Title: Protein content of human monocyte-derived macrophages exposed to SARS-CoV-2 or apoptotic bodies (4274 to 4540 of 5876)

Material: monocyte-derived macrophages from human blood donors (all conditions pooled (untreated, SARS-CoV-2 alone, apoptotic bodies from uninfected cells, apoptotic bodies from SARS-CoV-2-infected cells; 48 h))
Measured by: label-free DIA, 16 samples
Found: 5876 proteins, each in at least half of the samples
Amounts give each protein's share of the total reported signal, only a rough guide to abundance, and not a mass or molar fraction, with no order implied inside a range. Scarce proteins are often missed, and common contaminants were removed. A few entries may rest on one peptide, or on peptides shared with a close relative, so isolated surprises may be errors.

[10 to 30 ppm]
Tyrosine-protein kinase ABL1 (ABL1) [P00519]
Isobutyryl-CoA dehydrogenase, mitochondrial (ACAD8) [Q9UKU7]
Arf-GAP with dual PH domain-containing protein 1 (ADAP1) [O75689]
Adenylate cyclase type 4 (ADCY4) [Q8NFM4]
Actin filament-associated protein 1-like 1 (AFAP1L1) [Q8TED9]
RAC-beta serine/threonine-protein kinase (AKT2) [P31751]
Anaphase-promoting complex subunit 1 (ANAPC1) [Q9H1A4]
Anaphase-promoting complex subunit 4 (ANAPC4) [Q9UJX5]
AP-5 complex subunit mu-1 (AP5M1) [Q9H0R1]
Gamma-secretase subunit APH-1B (APH1B) [Q8WW43]
Rho guanine nucleotide exchange factor 10-like protein (ARHGEF10L) [Q9HCE6]
Rho guanine nucleotide exchange factor 28 (ARHGEF28) [Q8N1W1]
ADP-ribosylation factor-like protein 6-interacting protein 1 (ARL6IP1) [Q15041]
Armadillo repeat-containing protein 6 (ARMC6) [Q6NXE6]
Probable bifunctional dTTP/UTP pyrophosphatase/methyltransferase protein (ASMTL) [O95671]
Asparagine synthetase [glutamine-hydrolyzing] (ASNS) [P08243]
Atlastin-2 (ATL2) [Q8NHH9]
Beta-1,3-glucosyltransferase (B3GLCT) [Q6Y288]
BPI fold-containing family B member 4 (BPIFB4) [P59827]
Bromodomain-containing protein 2 (BRD2) [P25440]
Bromodomain-containing protein 4 (BRD4) [O60885]
Membrane protein BRI3 (BRI3) [O95415]
Biotinidase (BTD) [P43251]
UPF0235 protein C15orf40 (C15orf40) [Q8WUR7]
CDK2-associated and cullin domain-containing protein 1 (CACUL1) [Q86Y37]
Calcium/calmodulin-dependent protein kinase kinase 1 (CAMKK1) [Q8N5S9]
Caspase-4 (CASP4) [P49662]
Caspase-6 (CASP6) [P55212]
Cyclin-dependent kinase 9 (CDK9) [P50750]
Threonylcarbamoyladenosine tRNA methylthiotransferase (CDKAL1) [Q5VV42]
Complement factor I (CFI) [P05156]
Protein CIP2A (CIP2A) [Q8TCG1]
CCR4-NOT transcription complex subunit 3 (CNOT3) [O75175]
Collagen alpha-1(VI) chain (COL6A1) [P12109]
NADPH-dependent 3-demethoxyubiquinone 3-hydroxylase, mitochondrial (COQ7) [Q99807]
Ubiquinone biosynthesis protein COQ9, mitochondrial (COQ9) [O75208]
Protein disulfide isomerase CRELD1 (CRELD1) [Q96HD1]
Peroxisomal carnitine O-octanoyltransferase (CROT) [Q9UKG9]
Cystathionine gamma-lyase (CTH) [P32929]
Copper homeostasis protein cutC homolog (CUTC) [Q9NTM9]
Ubiquitin carboxyl-terminal hydrolase CYLD (CYLD) [Q9NQC7]
DDB1- and CUL4-associated factor 8 (DCAF8) [Q5TAQ9]
Dephospho-CoA kinase domain-containing protein (DCAKD) [Q8WVC6]
Triacylglycerol hydrolase DDHD2 (DDHD2) [O94830]
Differentially expressed in FDCP 6 homolog (DEF6) [Q9H4E7]
Desumoylating isopeptidase 1 (DESI1) [Q6ICB0]
Pre-mRNA-splicing factor ATP-dependent RNA helicase DHX16 (DHX16) [O60231]
H/ACA ribonucleoprotein complex subunit DKC1 (DKC1) [O60832]
DnaJ homolog subfamily A member 4 (DNAJA4) [Q8WW22]
DnaJ homolog subfamily B member 14 (DNAJB14) [Q8TBM8]
DnaJ homolog subfamily C member 17 (DNAJC17) [Q9NVM6]
DnaJ homolog subfamily C member 9 (DNAJC9) [Q8WXX5]
Dedicator of cytokinesis protein 3 (DOCK3) [Q8IZD9]
Dysbindin (DTNBP1) [Q96EV8]
eIF-2-alpha kinase GCN2 (EIF2AK4) [Q9P2K8]
ETS-related transcription factor Elf-1 (ELF1) [P32519]
Elongator complex protein 5 (ELP5) [Q8TE02]
Transcription and mRNA export factor ENY2 (ENY2) [Q9NPA8]
Nuclease EXOG, mitochondrial (EXOG) [Q9Y2C4]
FAS-associated death domain protein (FADD) [Q13158]
Protein FAM118B (FAM118B) [Q9BPY3]
Protein FAM136A (FAM136A) [Q96C01]
Protein FAM210A (FAM210A) [Q96ND0]
F-box only protein 3 (FBXO3) [Q9UK99]
F-box only protein 30 (FBXO30) [Q8TB52]
F-box/WD repeat-containing protein 11 (FBXW11) [Q9UKB1]
Ficolin-1 (FCN1) [O00602]
FYVE, RhoGEF and PH domain-containing protein 3 (FGD3) [Q5JSP0]
FRAS1-related extracellular matrix protein 2 (FREM2) [Q5SZK8]
Protein FRG1 (FRG1) [Q14331]
FERM domain-containing protein 4A (FRMD4A) [Q9P2Q2]
Ganglioside-induced differentiation-associated protein 1 (GDAP1) [Q8TB36]
Glucocorticoid modulatory element-binding protein 2 (GMEB2) [Q9UKD1]
GMP reductase 1 (GMPR) [P36959]
Golgin subfamily A member 7B (GOLGA7B) [Q2TAP0]
Protein GOLM2 (GOLM2) [Q6P4E1]
Glutamate-rich WD repeat-containing protein 1 (GRWD1) [Q9BQ67]
GTP-binding protein 1 (GTPBP1) [O00178]
Histone H1.2 (H1-2) [P16403]
Hereditary hemochromatosis protein (HFE) [Q30201]
Porphobilinogen deaminase (HMBS) [P08397]
Huntingtin-interacting protein K (HYPK) [Q9NX55]
Iron-sulfur cluster assembly factor IBA57, mitochondrial (IBA57) [Q5T440]
Protein-S-isoprenylcysteine O-methyltransferase (ICMT) [O60725]
Indoleamine 2,3-dioxygenase 1 (IDO1) [P14902]
Alpha-L-iduronidase (IDUA) [P35475]
Interferon-induced transmembrane protein 10 (IFITM10) [A6NMD0]
Insulin-like growth factor-binding protein complex acid labile subunit (IGFALS) [P35858]
Immunoglobulin superfamily member 8 (IGSF8) [Q969P0]
Importin-13 (IPO13) [O94829]
Iron-sulfur cluster assembly 2 homolog, mitochondrial (ISCA2) [Q86U28]
Inositol-trisphosphate 3-kinase B (ITPKB) [P27987]
Immunoglobulin J chain (JCHAIN) [P01591]
Junction plakoglobin (JUP) [P14923]
Lysine-specific demethylase 3B (KDM3B) [Q7LBC6]
Protein KHNYN (KHNYN) [O15037]
Kinesin light chain 2 (KLC2) [Q9H0B6]
KxDL motif-containing protein 1 (KXD1) [Q9BQD3]
Lipopolysaccharide-binding protein (LBP) [P18428]
Lysocardiolipin acyltransferase 1 (LCLAT1) [Q6UWP7]
Probable D-lactate dehydrogenase, mitochondrial (LDHD) [Q86WU2]
Low-density lipoprotein receptor (LDLR) [P01130]
LIM domain-containing protein 2 (LIMD2) [Q9BT23]
G-protein coupled receptor-associated protein LMBRD2 (LMBRD2) [Q68DH5]
Apolipoprotein(a) (LPA) [P08519]
Protein LSM14 homolog A (LSM14A) [Q8ND56]
Serine/threonine-protein kinase MARK2 (MARK2) [Q7KZI7]
MAPK regulated corepressor interacting protein 2 (MCRIP2) [Q9BUT9]
Mitochondrial fission factor (MFF) [Q9GZY8]
GATOR2 complex protein MIOS (MIOS) [Q9NXC5]
Matrix metalloproteinase-19 (MMP19) [Q99542]
Motile sperm domain-containing protein 1 (MOSPD1) [Q9UJG1]
Myeloperoxidase (MPO) [P05164]
Large ribosomal subunit protein uL22m (MRPL22) [Q9NWU5]
Large ribosomal subunit protein mL40 (MRPL40) [Q9NQ50]
Large ribosomal subunit protein mL43 (MRPL43) [Q8N983]
Large ribosomal subunit protein mL49 (MRPL49) [Q13405]
Large ribosomal subunit protein mL55 (MRPL55) [Q7Z7F7]
Small ribosomal subunit protein mS23 (MRPS23) [Q9Y3D9]
Small ribosomal subunit protein mS26 (MRPS26) [Q9BYN8]
DNA mismatch repair protein Msh6 (MSH6) [P52701]
NADH-ubiquinone oxidoreductase chain 5 (MT-ND5) [P03915]
Methionine synthase (MTR) [Q99707]
Myb-binding protein 1A (MYBBP1A) [Q9BQG0]
c-Myc-binding protein (MYCBP) [Q99417]
Unconventional myosin-Ib (MYO1B) [O43795]
SOSS complex subunit B2 (NABP1) [Q96AH0]
Nuclear receptor corepressor 2 (NCOR2) [Q9Y618]
Protein NDRG2 (NDRG2) [Q9UN36]
NADH dehydrogenase [ubiquinone] iron-sulfur protein 6, mitochondrial (NDUFS6) [O75380]
Endonuclease 8-like 3 (NEIL3) [Q8TAT5]
Sialidase-3 (NEU3) [Q9UQ49]
Glycylpeptide N-tetradecanoyltransferase 2 (NMT2) [O60551]
Nitric oxide synthase-interacting protein (NOSIP) [Q9Y314]
Acyl-coenzyme A diphosphatase NUDT19 (NUDT19) [A8MXV4]
Nucleoporin NUP35 (NUP35) [Q8NFH5]
2-oxoglutarate and iron-dependent oxygenase domain-containing protein 2 (OGFOD2) [Q6N063]
Opioid growth factor receptor-like protein 1 (OGFRL1) [Q5TC84]
Calcium release-activated calcium channel protein 1 (ORAI1) [Q96D31]
Inactive ubiquitin thioesterase OTULINL (OTULINL) [Q9NUU6]
Immunoglobulin delta heavy chain (P0DOX3)
Phosphofurin acidic cluster sorting protein 2 (PACS2) [Q86VP3]
Probable proline--tRNA ligase, mitochondrial (PARS2) [Q7L3T8]
Poly(rC)-binding protein 3 (PCBP3) [P57721]
Proline-, glutamic acid- and leucine-rich protein 1 (PELP1) [Q8IZL8]
6-phosphofructo-2-kinase/fructose-2,6-bisphosphatase 2 (PFKFB2) [O60825]
Phosphorylated adapter RNA export protein (PHAX) [Q9H814]
Membrane-associated phosphatidylinositol transfer protein 1 (PITPNM1) [O00562]
Phospholipase D1 (PLD1) [Q13393]
Bifunctional polynucleotide phosphatase/kinase (PNKP) [Q96T60]
Patatin-like phospholipase domain-containing protein 2 (PNPLA2) [Q96AD5]
Protein O-glucosyltransferase 1 (POGLUT1) [Q8NBL1]
Peptidyl-prolyl cis-trans isomerase G (PPIG) [Q13427]
Protein phosphatase 1 regulatory subunit 3D (PPP1R3D) [O95685]
Serine/threonine-protein phosphatase 2A 55 kDa regulatory subunit B delta isoform (PPP2R2D) [Q66LE6]
Serine/threonine-protein phosphatase 4 regulatory subunit 3A (PPP4R3A) [Q6IN85]
Vitamin K-dependent protein S (PROS1) [P07225]
PSME3-interacting protein (PSME3IP1) [Q9GZU8]
Platelet-activating factor receptor (PTAFR) [P25105]
Poliovirus receptor (PVR) [P15151]
Periodic tryptophan protein 2 homolog (PWP2) [Q15269]
Sulfhydryl oxidase 1 (QSOX1) [O00391]
Ras-related protein Rab-22A (RAB22A) [Q9UL26]
Ras-related protein Rab-23 (RAB23) [Q9ULC3]
Double-strand-break repair protein rad21 homolog (RAD21) [O60216]
Ankycorbin (RAI14) [Q9P0K7]
Ras GTPase-activating protein 2 (RASA2) [Q15283]
CAAX prenyl protease 2 (RCE1) [Q9Y256]
Receptor expression-enhancing protein 3 (REEP3) [Q6NUK4]
Refilin-B (RFLNB) [Q8N5W9]
Rhomboid-related protein 4 (RHBDD1) [Q8TEB9]
RILP-like protein 1 (RILPL1) [Q5EBL4]
Required for meiotic nuclear division protein 1 homolog (RMND1) [Q9NWS8]
RNA polymerase II-associated protein 1 (RPAP1) [Q9BWH6]
Ribosomal L1 domain-containing protein 1 (RSL1D1) [O76021]
Replication termination factor 2 (RTF2) [Q9BY42]
Retinoic acid receptor RXR-alpha (RXRA) [P19793]
Protein SAAL1 (SAAL1) [Q96ER3]
Thialysine N-epsilon-acetyltransferase (SAT2) [Q96F10]
Protein strawberry notch homolog 1 (SBNO1) [A3KN83]
SR-related and CTD-associated factor 4 (SCAF4) [O95104]
Protein SCO2 homolog, mitochondrial (SCO2) [O43819]
Succinate dehydrogenase [ubiquinone] cytochrome b small subunit, mitochondrial (SDHD) [O14521]
Protein adenylyltransferase SelO, mitochondrial (SELENOO) [Q9BVL4]
Vesicle transport protein SFT2C (SFT2D3) [Q587I9]
Serine/threonine-protein kinase Sgk1 (SGK1) [O00141]
SH3 and PX domain-containing protein 2B (SH3PXD2B) [A1X283]
E3 ubiquitin-protein ligase SH3RF3 (SH3RF3) [Q8TEJ3]
SLAM family member 6 (SLAMF6) [Q96DU3]
SLAM family member 8 (SLAMF8) [Q9P0V8]
Monocarboxylate transporter 10 (SLC16A10) [Q8TF71]
Sodium-dependent phosphate transporter 1 (SLC20A1) [Q8WUM9]
Solute carrier family 26 member 6 (SLC26A6) [Q9BXS9]
Proton-coupled zinc antiporter SLC30A9, mitochondrial (SLC30A9) [Q6PML9]
Glucose-6-phosphate exchanger SLC37A4 (SLC37A4) [O43826]
Solute carrier family 52, riboflavin transporter, member 2 (SLC52A2) [Q9HAB3]
Y+L amino acid transporter 1 (SLC7A7) [Q9UM01]
Mitochondrial sodium/calcium exchanger protein (SLC8B1) [Q6J4K2]
Schlafen family member 5 (SLFN5) [Q08AF3]
SWI/SNF-related matrix-associated actin-dependent regulator of chromatin subfamily E member 1 (SMARCE1) [Q969G3]
Guanine nucleotide exchange protein SMCR8 (SMCR8) [Q8TEV9]
Nonsense-mediated mRNA decay factor SMG8 (SMG8) [Q8ND04]
Snurportin-1 (SNUPN) [O95149]
Son of sevenless homolog 1 (SOS1) [Q07889]
Protein spire homolog 1 (SPIRE1) [Q08AE8]
Squalene monooxygenase (SQLE) [Q14534]
Steroid receptor RNA activator 1 (SRA1) [Q9HD15]
SRSF protein kinase 2 (SRPK2) [P78362]
Serine racemase (SRR) [Q9GZT4]
Serine/arginine-rich splicing factor 4 (SRSF4) [Q08170]
Serine/arginine-rich splicing factor 9 (SRSF9) [Q13242]
Protein phosphatase Slingshot homolog 3 (SSH3) [Q8TE77]
Serine/threonine-protein kinase 38-like (STK38L) [Q9Y2H1]
STE20-related kinase adapter protein alpha (STRADA) [Q7RTN6]
Steryl-sulfatase (STS) [P08842]
Syntaxin-2 (STX2) [P32856]
Sulfotransferase 1C2 (SULT1C2) [O00338]
Supervillin (SVIL) [O95425]
KICSTOR complex protein SZT2 (SZT2) [Q5T011]
TGF-beta-activated kinase 1 and MAP3K7-binding protein 2 (TAB2) [Q9NYJ8]
TBC1 domain family member 8 (TBC1D8) [O95759]
TBC1 domain family member 9 (TBC1D9) [Q6ZT07]
Tubulin-specific chaperone cofactor E-like protein (TBCEL) [Q5QJ74]
Dimethyladenosine transferase 2, mitochondrial (TFB2M) [Q9H5Q4]
Acyl-coenzyme A thioesterase THEM4 (THEM4) [Q5T1C6]
tRNA (guanine(6)-N(2))-methyltransferase THUMP3 (THUMPD3) [Q9BV44]
Mitochondrial import inner membrane translocase subunit Tim29 (TIMM29) [Q9BSF4]
Mitochondrial import inner membrane translocase subunit Tim8 A (TIMM8A) [O60220]
TLE family member 5 (TLE5) [Q08117]
Transmembrane and coiled-coil domain-containing protein 4 (TMCO4) [Q5TGY1]
Transmembrane protein 135 (TMEM135) [Q86UB9]
Transmembrane protein 164 (TMEM164) [Q5U3C3]
Transmembrane protein 208 (TMEM208) [Q9BTX3]
Transmembrane protein 245 (TMEM245) [Q9H330]
Mechanosensitive cation channel TMEM63B (TMEM63B) [Q5T3F8]
Transmembrane and ubiquitin-like domain-containing protein 2 (TMUB2) [Q71RG4]
Two pore channel protein 1 (TPCN1) [Q9ULQ1]
Protein-tyrosine sulfotransferase 2 (TPST2) [O60704]
Transformer-2 protein homolog alpha (TRA2A) [Q13595]
Tripartite motif-containing protein 26 (TRIM26) [Q12899]
E3 ubiquitin-protein ligase TRIM32 (TRIM32) [Q13049]
tRNA (guanine(26)-N(2))-dimethyltransferase (TRMT1) [Q9NXH9]
tRNA (uracil-5-)-methyltransferase homolog A (TRMT2A) [Q8IZ69]
Transformation/transcription domain-associated protein (TRRAP) [Q9Y4A5]
Tetratricopeptide repeat protein 39C (TTC39C) [Q8N584]
Tetratricopeptide repeat protein 4 (TTC4) [O95801]
Tubulin alpha-8 chain (TUBA8) [Q9NY65]
Thioredoxin-like protein 4A (TXNL4A) [P83876]
Ubiquitin-associated protein 1 (UBAP1) [Q9NZ09]
E3 ubiquitin-protein ligase UBR2 (UBR2) [Q8IWV8]
E3 ubiquitin-protein ligase UBR5 (UBR5) [O95071]
Regulator of nonsense transcripts 2 (UPF2) [Q9HAU5]
Uracil phosphoribosyltransferase homolog (UPRT) [Q96BW1]
Ubiquitin carboxyl-terminal hydrolase 12 (USP12) [O75317]
Ubiquitin carboxyl-terminal hydrolase 32 (USP32) [Q8NFA0]
U3 small nucleolar RNA-associated protein 6 homolog (UTP6) [Q9NYH9]
Guanine nucleotide exchange factor VAV3 (VAV3) [Q9UKW4]
Wings apart-like protein homolog (WAPL) [Q7Z5K2]
WW domain-binding protein 11 (WBP11) [Q9Y2W2]
WD repeat-containing protein 43 (WDR43) [Q15061]
WD repeat domain phosphoinositide-interacting protein 4 (WDR45) [Q9Y484]
Xylulose kinase (XYLB) [O75191]
Zinc finger C3HC-type protein 1 (ZC3HC1) [Q86WB0]
Zinc finger CCHC domain-containing protein 8 (ZCCHC8) [Q6NZY4]
Palmitoyltransferase ZDHHC20 (ZDHHC20) [Q5W0Z9]
Lateral signaling target protein 2 homolog (ZFYVE28) [Q9HCC9]
NFX1-type zinc finger-containing protein 1 (ZNFX1) [Q9P2E3]